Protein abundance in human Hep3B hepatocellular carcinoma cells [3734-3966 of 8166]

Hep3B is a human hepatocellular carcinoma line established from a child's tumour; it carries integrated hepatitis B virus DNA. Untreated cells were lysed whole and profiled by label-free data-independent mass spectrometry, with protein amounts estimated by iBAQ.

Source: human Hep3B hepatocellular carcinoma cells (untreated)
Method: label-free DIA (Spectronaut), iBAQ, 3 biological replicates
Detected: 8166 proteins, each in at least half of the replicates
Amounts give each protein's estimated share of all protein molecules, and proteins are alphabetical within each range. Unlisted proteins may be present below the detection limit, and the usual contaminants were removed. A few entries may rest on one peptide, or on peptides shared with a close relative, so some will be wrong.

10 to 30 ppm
symbol,protein
ACOT8,Acyl-coenzyme A thioesterase 8
ACSF2,"Medium-chain acyl-CoA ligase ACSF2, mitochondrial"
ADAM9,Disintegrin and metalloproteinase domain-containing protein 9
AIF1L,Allograft inflammatory factor 1-like
ALG1,Chitobiosyldiphosphodolichol beta-mannosyltransferase
ALKBH4,Alpha-ketoglutarate-dependent dioxygenase alkB homolog 4
ARAP1,"Arf-GAP with Rho-GAP domain, ANK repeat and PH domain-containing protein 1"
ARIH1,E3 ubiquitin-protein ligase ARIH1
ARL6IP6,ADP-ribosylation factor-like protein 6-interacting protein 6
ARMC1,Armadillo repeat-containing protein 1
ARMC8,Armadillo repeat-containing protein 8
ASCC2,Activating signal cointegrator 1 complex subunit 2
ASDURF,ASNSD1 upstream open reading frame protein
ATAD1,Outer mitochondrial transmembrane helix translocase
ATP6V1H,V-type proton ATPase subunit H
BABAM2,BRISC and BRCA1-A complex member 2
BCR,Breakpoint cluster region protein
BET1L,BET1-like protein
BLOC1S5,Biogenesis of lysosome-related organelles complex 1 subunit 5
BORCS6,BLOC-1-related complex subunit 6
CCDC166,Coiled-coil domain-containing protein 166
CD151,CD151 antigen
CDC23,Cell division cycle protein 23 homolog
CDC40,Pre-mRNA-processing factor 17
CFDP1,Craniofacial development protein 1
CHCHD1,Small ribosomal subunit protein mS37
CYSTM1,Cysteine-rich and transmembrane domain-containing protein 1
DAPK3,Death-associated protein kinase 3
DCP1A,mRNA-decapping enzyme 1A
DHX38,Pre-mRNA-splicing factor ATP-dependent RNA helicase PRP16
DIS3,Exosome complex exonuclease RRP44
DNAAF10,Dynein axonemal assembly factor 10
DOCK7,Dedicator of cytokinesis protein 7
EEF2K,Eukaryotic elongation factor 2 kinase
EEFSEC,Selenocysteine-specific elongation factor
ERLEC1,Endoplasmic reticulum lectin 1
ESRP2,Epithelial splicing regulatory protein 2
EXOC5,Exocyst complex component 5
FAM133B,Protein FAM133B
FBLN1,Fibulin-1
FBXO2,F-box only protein 2
FBXO9,F-box only protein 9
FLVCR1,Choline/ethanolamine transporter FLVCR1
FNTB,Protein farnesyltransferase subunit beta
GATB,"Glutamyl-tRNA(Gln) amidotransferase subunit B, mitochondrial"
GFM2,"Ribosome-releasing factor 2, mitochondrial"
GINS2,DNA replication complex GINS protein PSF2
GINS4,DNA replication complex GINS protein SLD5
GLE1,mRNA export factor GLE1
GOPC,Golgi-associated PDZ and coiled-coil motif-containing protein
GSK3A,Glycogen synthase kinase-3 alpha
GTF2E1,General transcription factor IIE subunit 1
GTF3C4,General transcription factor 3C polypeptide 4
HECTD3,E3 ubiquitin-protein ligase HECTD3
HKDC1,Hexokinase HKDC1
HSD17B7,3-keto-steroid reductase/17-beta-hydroxysteroid dehydrogenase 7
HYI,Putative hydroxypyruvate isomerase
INCENP,Inner centromere protein
INTS13,Integrator complex subunit 13
INTS3,Integrator complex subunit 3
ISCU,Iron-sulfur cluster assembly enzyme ISCU
KBTBD12,Kelch repeat and BTB domain-containing protein 12
KCTD15,BTB/POZ domain-containing protein KCTD15
L2HGDH,"L-2-hydroxyglutarate dehydrogenase, mitochondrial"
LLGL2,LLGL scribble cell polarity complex component 2
LRBA,Lipopolysaccharide-responsive and beige-like anchor protein
MDP1,Magnesium-dependent phosphatase 1
MIA2,Melanoma inhibitory activity protein 2
MORF4L2,Mortality factor 4-like protein 2
MRPS30,Large ribosomal subunit protein mL65
MTOR,Serine/threonine-protein kinase mTOR
MYRF,Myelin regulatory factor
NFYC,Nuclear transcription factor Y subunit gamma
NT5DC2,5'-nucleotidase domain-containing protein 2
NUP42,Nucleoporin NUP42
PDSS2,All trans-polyprenyl-diphosphate synthase PDSS2
PEX14,Peroxisomal membrane protein PEX14
PEX19,Peroxisomal biogenesis factor 19
PHF14,PHD finger protein 14
PISD,"Phosphatidylserine decarboxylase proenzyme, mitochondrial"
PKN2,Serine/threonine-protein kinase N2
PLEKHA6,Pleckstrin homology domain-containing family A member 6
POLR3C,DNA-directed RNA polymerase III subunit RPC3
PPIC,Peptidyl-prolyl cis-trans isomerase C
PPIP5K2,Inositol hexakisphosphate and diphosphoinositol-pentakisphosphate kinase 2
PPP2R5A,Serine/threonine-protein phosphatase 2A 56 kDa regulatory subunit alpha isoform
RAB29,Ras-related protein Rab-7L1
RABAC1,Prenylated Rab acceptor protein 1
RABEP1,Rab GTPase-binding effector protein 1
RETSAT,"All-trans-retinol 13,14-reductase"
RIOX2,Ribosomal oxygenase 2
RIPK2,Receptor-interacting serine/threonine-protein kinase 2
RUFY3,Protein RUFY3
SCAF4,SR-related and CTD-associated factor 4
SDC2,Syndecan-2
SDSL,Serine dehydratase-like
SLC27A4,Long-chain fatty acid transport protein 4
STXBP3,Syntaxin-binding protein 3
STXBP6,Syntaxin-binding protein 6
TAF4B,Transcription initiation factor TFIID subunit 4B
TBXT,T-box transcription factor T
TIMM17B,Mitochondrial import inner membrane translocase subunit Tim17-B
TMA16,Translation machinery-associated protein 16
TOX4,TOX high mobility group box family member 4
TP53BP1,TP53-binding protein 1
TRAPPC2L,Trafficking protein particle complex subunit 2-like protein
TTC27,Tetratricopeptide repeat protein 27
UBE2O,(E3-independent) E2 ubiquitin-conjugating enzyme
UBE4A,Ubiquitin conjugation factor E4 A
UBL7,Ubiquitin-like protein 7
UPP1,Uridine phosphorylase 1
WDR43,WD repeat-containing protein 43
WDR6,tRNA (34-2'-O)-methyltransferase regulator WDR6
YIPF4,Protein YIPF4
ZBTB8OS,Protein archease
ZC3H4,Zinc finger CCCH domain-containing protein 4
ZHX2,Zinc fingers and homeoboxes protein 2
ZNF281,Zinc finger protein 281

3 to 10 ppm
gene name,protein
AASS,"Alpha-aminoadipic semialdehyde synthase, mitochondrial"
ABCB1,ATP-dependent translocase ABCB1
ALKBH3,Alpha-ketoglutarate-dependent dioxygenase alkB homolog 3
ANXA13,Annexin A13
ARHGEF7,Rho guanine nucleotide exchange factor 7
ATF1,Cyclic AMP-dependent transcription factor ATF-1
BIN1,Myc box-dependent-interacting protein 1
BIRC5,Baculoviral IAP repeat-containing protein 5
BRMS1,Breast cancer metastasis-suppressor 1
C8orf82,UPF0598 protein C8orf82
CAPN7,Calpain-7
CCDC22,Coiled-coil domain-containing protein 22
CCDC93,Coiled-coil domain-containing protein 93
CCN2,CCN family member 2
CEP131,Centrosomal protein of 131 kDa
CHMP7,Charged multivesicular body protein 7
CHURC1,Protein Churchill
CLGN,Calmegin
CNOT7,CCR4-NOT transcription complex subunit 7
CPLX1,Complexin-1
CUL5,Cullin-5
CYP20A1,Cytochrome P450 20A1
DAXX,Death domain-associated protein 6
DDX20,Probable ATP-dependent RNA helicase DDX20
DDX51,ATP-dependent RNA helicase DDX51
DENND1A,DENN domain-containing protein 1A
DMAC2,Distal membrane-arm assembly complex protein 2
DNAJC1,DnaJ homolog subfamily C member 1
ELP2,Elongator complex protein 2
EPPK1,Epiplakin
ESS2,Splicing factor ESS-2 homolog
FIBP,Acidic fibroblast growth factor intracellular-binding protein
FRMD8,FERM domain-containing protein 8
FTH1,Ferritin heavy chain
GAP43,Neuromodulin
GATA4,Transcription factor GATA-4
GFER,FAD-linked sulfhydryl oxidase ALR
GGA3,ADP-ribosylation factor-binding protein GGA3
GLUD2,"Glutamate dehydrogenase 2, mitochondrial"
GRN,Progranulin
GTF3C2,General transcription factor 3C polypeptide 2
HEATR1,HEAT repeat-containing protein 1
HGFAC,Hepatocyte growth factor activator serine protease
HIRIP3,HIRA-interacting protein 3
HPF1,Histone PARylation factor 1
HSCB,Iron-sulfur cluster co-chaperone protein HscB
ITGA6,Integrin alpha-6
ITPR3,"Inositol 1,4,5-trisphosphate-gated calcium channel ITPR3"
KIF1C,Kinesin-like protein KIF1C
KNOP1,Lysine-rich nucleolar protein 1
LENG1,Leukocyte receptor cluster member 1
LMF2,Lipase maturation factor 2
LRCH4,Leucine-rich repeat and calponin homology domain-containing protein 4
MAP7D1,MAP7 domain-containing protein 1
METTL16,RNA N(6)-adenosine-methyltransferase METTL16
MRPL10,Large ribosomal subunit protein uL10m
MRS2,"Magnesium transporter MRS2 homolog, mitochondrial"
MRTFB,Myocardin-related transcription factor B
MTPAP,"Poly(A) RNA polymerase, mitochondrial"
MYO1D,Unconventional myosin-Id
NCBP2AS2,Protein NCBP2AS2
NKTR,NK-tumor recognition protein
NME6,Nucleoside diphosphate kinase 6
NSUN6,tRNA (cytosine(72)-C(5))-methyltransferase NSUN6
PCM1,Pericentriolar material 1 protein
PHF3,PHD finger protein 3
PHLDB1,Pleckstrin homology-like domain family B member 1
PLEKHF2,Pleckstrin homology domain-containing family F member 2
PPM1H,Protein phosphatase 1H
PPP4R3B,Serine/threonine-protein phosphatase 4 regulatory subunit 3B
PSME4,Proteasome activator complex subunit 4
PTTG1IP,Pituitary tumor-transforming gene 1 protein-interacting protein
RAB11FIP4,Rab11 family-interacting protein 4
RAD1,Cell cycle checkpoint protein RAD1
RBM33,RNA-binding protein 33
RBPMS2,RNA-binding protein with multiple splicing 2
RNF214,RING finger protein 214
SCAMP1,Secretory carrier-associated membrane protein 1
SEC11C,Signal peptidase complex catalytic subunit SEC11C
SIL1,Nucleotide exchange factor SIL1
SKIC3,Superkiller complex protein 3
SLC1A4,Neutral amino acid transporter A
SLC30A7,Zinc transporter 7
SLC4A1AP,Kanadaptin
SPATS2,Spermatogenesis-associated serine-rich protein 2
SS18,Protein SSXT
STARD7,"StAR-related lipid transfer protein 7, mitochondrial"
STK25,Serine/threonine-protein kinase 25
STXBP4,Syntaxin-binding protein 4
TARBP2,RISC-loading complex subunit TARBP2
TERF2IP,Telomeric repeat-binding factor 2-interacting protein 1
TEX30,Testis-expressed protein 30
TIMM17A,Mitochondrial import inner membrane translocase subunit Tim17-A
TNFAIP8L1,Tumor necrosis factor alpha-induced protein 8-like protein 1
TOE1,Target of EGR1 protein 1
TOR1A,Torsin-1A
TOR1B,Torsin-1B
TRADD,Tumor necrosis factor receptor type 1-associated DEATH domain protein
TRAPPC6B,Trafficking protein particle complex subunit 6B
TRIM56,E3 ubiquitin-protein ligase TRIM56
TRMT61A,tRNA (adenine(58)-N(1))-methyltransferase catalytic subunit TRMT61A
TSPAN3,Tetraspanin-3
TTYH3,Protein tweety homolog 3
TUBGCP3,Gamma-tubulin complex component 3
UBE4B,Ubiquitin conjugation factor E4 B
USP11,Ubiquitin carboxyl-terminal hydrolase 11
UTP4,U3 small nucleolar RNA-associated protein 4 homolog
VKORC1,Vitamin K epoxide reductase complex subunit 1
VPS26B,Vacuolar protein sorting-associated protein 26B
WARS2,"Tryptophan--tRNA ligase, mitochondrial"
WFS1,Wolframin
YEATS4,YEATS domain-containing protein 4
ZC3H7B,Zinc finger CCCH domain-containing protein 7B
ZFP36L1,mRNA decay activator protein ZFP36L1
ZMYM3,Zinc finger MYM-type protein 3